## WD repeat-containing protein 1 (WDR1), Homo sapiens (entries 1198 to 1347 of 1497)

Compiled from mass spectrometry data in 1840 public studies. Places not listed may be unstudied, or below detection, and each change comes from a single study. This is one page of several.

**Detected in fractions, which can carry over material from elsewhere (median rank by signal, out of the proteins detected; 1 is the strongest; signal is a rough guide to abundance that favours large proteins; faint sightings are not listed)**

- RL95-2 cells, extracellular vesicles: #330 of 1400 (1 study)
- OE21 cells, culture medium: #310 of 1200 (1 study)
- endothelial cells, extracellular vesicles: #300 of 1100 (1 study)
- MOLM-13 cells, mitochondria: #410 of 2100 (1 study)
- U2OS cells, mitochondrial membranes: #550 of 3600 (1 study)
- RPE1 cells, chromatin: #630 of 4600 (1 study)
- umbilical vein endothelial cells, mitochondria: #500 of 2900 (1 study)
- KG-1a cells, SMA-resistant membranes: #490 of 2700 (1 study)
- RPE1 cells, DNA-protein cross-links: #450 of 2200 (1 study)
- fibroblasts, organelles (Homo sapiens with Murine respirovirus): #790 of 6700 (1 study)
- T128 cells, cell surface: #510 of 2800 (1 study)
- fibroblasts, nucleus (Homo sapiens with Murine respirovirus): #800 of 6600 (1 study)
- pancreatic cancer cell lines, nucleus: #530 of 2800 (1 study)
- HEK293F cells, cytosol: #540 of 2900 (1 study)
- pancreatic cancer stem cells, culture medium: #370 of 1400 (1 study)
- HCT116 cells, nucleus: #600 of 3500 (3 studies, 210 to 1300)
- iPSC-derived cardiac fibroblast matrix, decellularized extracellular matrix: #770 of 5700 (1 study)
- DOK cells, migrasomes: #490 of 2300 (1 study)
- Jurkat cells, SMA-resistant membranes: #400 of 1500 (1 study)
- THP-1 cells, culture medium: #470 of 2000 (1 study)
- fetal cortex cerebroids, insoluble extracellular matrix fraction: #540 of 2500 (1 study)
- HEK293 cells, soluble fraction: #700 of 4300 (1 study)
- pancreatic cancer cells, culture medium: #390 of 1300 (1 study)
- L363 cells, cell surface: #590 of 3000 (1 study)
- fibroblasts, organelles: #890 of 6700 (1 study)
- colorectal cancer organoids, culture medium: #670 of 3700 (1 study)
- stomach, ultrafiltrate below 10 kDa: #450 of 1700 (1 study)
- liver, low-speed pellet: #670 of 3600 (1 study)
- HEK293T cells, extracellular vesicles: #520 of 2100 (3 studies, 260 to 540)
- HEK293 cells, mitochondria: #680 of 3600 (4 studies, 380 to 920)
- fibroblasts, nucleus: #920 of 6600 (1 study)
- NBL-S cells, plasma membrane: #790 of 4800 (1 study)
- BEAS-2B cells, nucleus: #690 of 3600 (1 study)
- A549 cells, nucleus: #460 of 1500 (1 study)
- glomerulus, cellular fraction: #560 of 2300 (1 study)
- brain microvessels, microvessels: #480 of 1600 (1 study)
- HCT116 cells, mitochondria: #630 of 2700 (1 study)
- fetal cortex cerebroids, soluble ECM fraction: #640 of 2800 (1 study)
- TOM-1 cells, cell surface: #590 of 2300 (1 study)
- neuroblastoma xenograft, plasma membrane: #820 of 4300 (1 study)
- liver, RIPA-soluble fraction: #600 of 2200 (1 study)
- SH-SY5Y cells, mitochondria: #700 of 3000 (1 study)
- U2OS cells, mitochondria-enriched membranes: #800 of 3900 (1 study)
- HEK293T cells, microsomes: #1000 of 6400 (1 study)
- liver, microsomes: #810 of 3800 (1 study)
- U2OS cells, nucleus: #730 of 3100 (1 study)
- HEK293 cells, nucleoplasm: #810 of 3700 (2 studies, 760 to 850)
- iPSC-derived motor neurons, synaptosomes: #770 of 3300 (1 study)
- induced pluripotent stem cells, mitochondria-enriched membranes: #770 of 3300 (1 study)
- HEK293T cells, REEP5-positive ER membrane vesicles: #820 of 3700 (1 study)
- SU-DHL-5 cells, chromatin: #830 of 3400 (1 study)
- myoblasts, membranes: #780 of 3000 (1 study)
- AMO-1 cells, cell surface: #760 of 2700 (2 studies, 610 to 920)
- K562 cells, lysosomal insoluble fraction: #900 of 3600 (1 study)
- Kelly cells, plasma membrane: #900 of 3400 (1 study)
- HEK293F cells, microsomes: #920 of 3500 (1 study)
- HEK293 cells, chromatin: #1100 of 4500 (1 study)
- HEK293F cells, nucleus: #1300 of 5100 (1 study)
- NB-EBC1 cells, plasma membrane: #1300 of 5000 (1 study)
- SH-SY5Y cells, plasma membrane: #1200 of 4600 (1 study)
- NGP cells, plasma membrane: #1400 of 5500 (1 study)

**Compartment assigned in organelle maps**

- cytoplasm: MRC-5 cells, fibroblasts
- cytosol: U2OS cells, HFFF2 cells, SGBS adipocytes, SGBS preadipocytes, THP-1 cells, HaCaT cells, iPSC-CMs, CFBE41o- cells, A549 cells

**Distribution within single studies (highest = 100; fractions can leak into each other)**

- kidney cancer cell lines 100, thyroid cancer cells 97, pleura cancer cell lines 77, haematopoietic and lymphoid cancer cell lines 73, down to autonomic ganglia cancer cell lines 42
- HBMEC/ciB cells plasma membrane 100, HBMEC/ciB cells crude membranes 80, hCMEC/D3 cells plasma membrane 61, hCMEC/D3 cells crude membranes 48
- HCC1954 cells 100, BT-549 cells 94, HCC70 cells 75, HCC1187 cells 71, down to HCC1569 cells 54
- BT-20 cells 100, HCC1419 cells 95, CAL-51 cells 78, HCC1143 cells 72, down to T47D cells 50
- MDA-MB-231 cells 100, BT-549 cells 73, SUM185PE cells 62, HCC2157 cells 56, down to HCC1937 cells 40
- hepatic stellate cells 100, liver sinusoidal endothelial cells 73, Kupffer cells 46, hepatocytes 16
- foreskin fibroblasts 100, embryoid bodies 53, induced pluripotent stem cells 51
- HT-29 cells 100, induced pluripotent stem cells 75, RKO cells 49
- foreskin fibroblasts 100, embryonic stem cells 57, embryoid bodies 55
- ECRF24 cells 100, A-498 cells 87, Caki-1 cells 57, ACHN cells 51, down to Caki-2 cells 43
- TOM-1 cells cell surface 100, BEL-1 cells cell surface 66, SEM cells cell surface 31, BV-173 cells cell surface 30, down to KOPN-8 cells cell surface 13
- SKM-1 cells 100, THP-1 cells 88, PL-21 cells 88, SET-2 cells 80, down to Kasumi-1 cells 30
- SK-MEL-1 cells 100, RPMI-7951 cells 32, SH-4 cells 30, A375 cells 25, down to G-361 cells 22
- TALL-104 cells 100, A3 cells 85, COG-LL-332h cells 82, CCRF-HSB-2 cells 71, down to 697 cells 26
- SU.86.86 cells 100, TT cells 60, COR-L24 cells 59, KYSE-270 cells 35
- foreskin fibroblasts 100, 2102Ep cells 48, embryonic stem cells 41
- striatum 100, lateral ganglionic eminence 99, spinal cord 98, cerebellar white matter 89, down to cerebral cortex 49
- HFE cells 100, MKN cells 46, NUGC cells 43
- HUVEC 100, iPSC-derived endothelial cells 95, induced pluripotent stem cells 24
- Jurkat cells 100, CAL-33 cells 56, SK-N-AS cells 38, HEK293T cells 18
- stromal vascular fraction 100, white adipose tissue 60, adipocytes 32
- RPE1 cells 100, U2OS cells 44, HCT116 cells 40, HEK293T cells 18
- HLF cells 100, PLC/PRF/5 cells 84, Huh7 cells 78, HLE cells 69, down to HuH-1 cells 30
- Jurkat cells 100, NCI-H1975 cells 81, NCI-H2030 cells 74, SK-MEL-2 cells 73, down to A431 cells 32
- HPAC cells 100, SW1990 cells 86, Panc 10.05 cells 86, AsPC-1 cells 56, down to MIA PaCa-2 cells 44
- Jurkat cells 100, GAMG cells 67, RKO cells 48, HepG2 cells 45, down to MCF7 cells 15
- HLF cells 100, PLC/PRF/5 cells 85, Huh7 cells 79, HLE cells 69, down to HuH-1 cells 30
- GIN31 cells 100, astrocytes 83, GIN28 cells 48, GIN8 cells 47
- pancreatic stellate cells 100, PANC-1 and stellate cell co-culture 33, PANC-1 cells 20
- pancreatic stellate cells 100, PANC-1 and stellate cell co-culture 33, PANC-1 cells 23
- KURAMOCHI cells 100, NIH:OVCAR-3 cells 84, SK-OV-3 cells 77, JHOC-5 cells 68, down to OVSAHO cells 43
- gastric tumor stroma 100, gastric tumor tissue immune cells 72, gastric tumor tissue 31
- NOMO-1 cells 100, MOLM-16 cells 53, K562 cells 43
- MDA-MB-231 cells 100, BT-549 cells 64, MCF10A cells 39

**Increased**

- PeS-9 (4 µM, 48 h) vs DMSO vehicle, in human 22Rv1 prostate cancer cells: 2.2× (n=3)
- actinomycin D + nutlin-3a vs untreated, in human A549 lung carcinoma cells (lysate): 3.1× (n=3)
- doxycycline-induced EWSR1-FLI1 knockdown vs untreated, in human A673 Ewing sarcoma cells with doxycycline-inducible EWSR1-FLI1 shRNA: 1.6× (n=3)
- activated platelet-rich plasma vs platelet-poor plasma, in blood plasma fractions of elderly patients after depletion of abundant proteins: 35× (n=32)
- BT-549 triple-negative breast cancer cells vs non-tumorigenic MCF-10A cells, in human BT-549 breast cancer cells vs human MCF-10A breast epithelial cells: 1.7× (n=9)
- SARS-CoV-2 infection (24 h) vs mock, in human Calu-3 cells: 1.9× (n=3)
- subarachnoid hemorrhage vs control, in cerebrospinal fluid from human patients: 1.4× (n=4)
- L37AY40A mutant anastellin (30 µM, 24 h) vs untreated, in conditioned basal media from primary human coronary artery smooth muscle cells: 1.6× (n=3)
- neurons vs neural progenitor cells, in cortical neurons differentiated from human induced pluripotent stem cells vs neural progenitor cells differentiated from human induced pluripotent stem cells: 1.7× (n=6)
- embryoid body differentiation vs undifferentiated stem cells, in embryoid bodies differentiated from human HS980 embryonic stem cells vs human HS980 embryonic stem cells: 1.4× (n=3)
- neoplastic parenchyma vs histologically healthy acinar parenchyma, in microdissected parenchymal regions of pancreas from pancreatic ductal adenocarcinoma patients: 1.7× (n=9)
- ADAM12S overexpression vs ZsGreen control, in human H1688 small cell lung cancer cells stably expressing ZsGreen: 1.7× (n=3)
- Httex1 72Q-GFP vs GFP alone, in urea-soluble insoluble fraction of human HEK293 cells transfected with huntingtin exon 1 constructs: 3.1× (n=3)
- GTPBP8 knockout vs wild type, in mitochondria isolated from human HEK293 cells: 2.1× (n=3)
- ATP5F1B knockout vs wild type, in human HEK293 cells: 1.6× (n=3)
- TSPAN2 overexpression vs CD63 overexpression, in extracellular vesicles from human HEK-293T cells: 1.7× (n=3)
- MG132 vs DMSO in complete medium, in human HEK293T cells: 1.6× (n=4)
- MG132 vs DMSO in cysteine-free medium, in human HEK293T cells: 2.3× (n=4)
- MLN4924 vs DMSO in cysteine-free medium, in human HEK293T cells: 1.9× (n=4)
- HNF4A DNA-binding domain deletion vs wild type, at day 16, in immature hepatocytes (day 16 of differentiation) derived from human embryonic stem cells: 1.7× (n=4)
- PSTK knockout vs wild type, in human HT-1080 cells: 1.5× (n=5)
- formic acid vs water resuspension of the pellet, in proteinase K-resistant amyloid-enriched pellet from human HT1197 bladder cancer cells: 2.8× (n=3)
- ionizing radiation-induced senescence vs proliferating cells, in human hTERT RPE-1 retinal pigment epithelial cells: 1.5× (n=4)
- Zika virus infection vs mock, in empty-vector control cells, in human Huh7.5 hepatoma cells transduced with lentivirus: 2.4× (n=4)
- dengue virus 2 infection vs mock, in empty-vector control cells, in human Huh7.5 hepatoma cells transduced with lentivirus: 2.2× (n=5)
- day 7 vs day 0 of differentiation, in human imBMEP-A immortalized bone marrow erythroid progenitor cells: 2.4× (n=8)
- ATG12 knockout vs wild type, in day-12 induced neurons derived from human H9 embryonic stem cells: 1.4× (n=3)
- 9 days of differentiation vs undifferentiated iPSCs, in human iPSC-derived NGN2-induced glial-free excitatory neurons (igNeurons) differentiated from iPSCs: 1.6× (n=3)
- pro-fibrotic conditions (no bFGF, higher seeding density) vs control (bFGF), in decellularized extracellular matrix deposited by iPSC-derived cardiac fibroblasts: 2.4× (n=3)
- day 60 vs day 5 of maturation, wild type, in human iPSC-derived cardiomyocytes: 1.9× (n=3)
- iPSC-derived endothelial cells (day 21) vs undifferentiated iPSCs, in human iPSC-derived endothelial cells vs human induced pluripotent stem cells: 3.3× (n=3)
- day 17 of differentiation vs day 0, in human induced pluripotent stem cells differentiated into keratinocytes in culture: 1.7× (n=5)
- apical-out suspension culture vs Matrigel culture, both in differentiation medium for 6 days, in human jejunal enteroids derived from adult stem cells: 1.8× (n=4)
- PMA vs untreated, in SNORD91A-inactivated cells, in human K562 cells with SNORD91A gene inactivated: 1.6× (n=4)
- MYLIP knockdown vs non-targeting control, in lysosomes isolated by Lyso-IP from human K562 CRISPRi cells (total lysosomal extract): 1.4× (n=3)
- imatinib-resistant ImR vs parental K562, both drug-free, in human K562 chronic myeloid leukemia cells and their imatinib-resistant derivative ImR: 1.4× (n=4)
- chromophobe renal cell carcinoma tumour vs adjacent healthy kidney tissue, in adjacent non-tumour kidney tissue from patients with chromophobe renal cell carcinoma: 2.1× (n=10)
- polyomavirus BK nephropathy vs stable graft function control, in formalin-fixed paraffin-embedded kidney transplant biopsies from patients: 3.5× (n=5, technical repeats)
- day 34 vs day 22 of differentiation, in kidney organoids differentiated from human induced pluripotent stem cells: 1.5× (n=3)
- severe alcohol-related hepatitis vs healthy liver, in RIPA-soluble protein fraction of human liver tissue: 1.6× (n=11)
- 10 nM R1881 vs ethanol vehicle, in human LNCaP cells grown in charcoal-stripped serum medium: 2× (n=3)
- day 15 of differentiation vs day 0, wild type, in human LUHMES cells differentiated towards neurons in culture: 1.6× (n=3)
- M2 macrophages vs monocytes, in monocyte-derived myeloid cells from healthy human blood donors vs monocytes from healthy human blood donors: 1.6× (n=3)
- TGF-β1 (10 days) vs untreated, in human MCF10A cells: 1.4× (n=2)
- long-term estrogen-deprived (LTED) vs parental, both serum-starved and unstimulated, in human MCF7 breast cancer cells: 2.6× (n=3)
- tamoxifen-resistant (TAMR) vs parental, both serum-starved and unstimulated, in human MCF7 breast cancer cells: 1.6× (n=3)
- long-term estrogen-deprived (LTED) cells in their own estrogen-free medium vs parental cells in normal medium, in human MCF7 breast cancer cells: 2.4× (n=3)
- long-term estrogen deprivation vs parental regular medium, in human MCF7 breast cancer cells: 2.2× (n=3)
- palbociclib (7 days) vs DMSO, in serum-containing medium, in human MDA-MB-231 breast cancer cells: 1.5× (n=2)
- palbociclib (7 days) vs DMSO, serum-free medium for the last 24 h, in human MDA-MB-231 breast cancer cells: 1.6× (n=3)
- palbociclib (7 days) vs DMSO, in serum-free culture medium of human MDA-MB-231 breast cancer cells: 1.4× (n=3)
- MDA-MB-231 triple-negative breast cancer cells vs non-tumorigenic MCF-10A cells, in human MDA-MB-231 breast cancer cells vs human MCF-10A breast epithelial cells: 2.6× (n=9)
- day 120 vs day 40 in hSYN1::dTomato+ neurons, in hSYN1::dTomato-positive cells FACS-sorted from telencephalic organoids grown from human H9 dual reporter stem cells: 1.3× (n=3)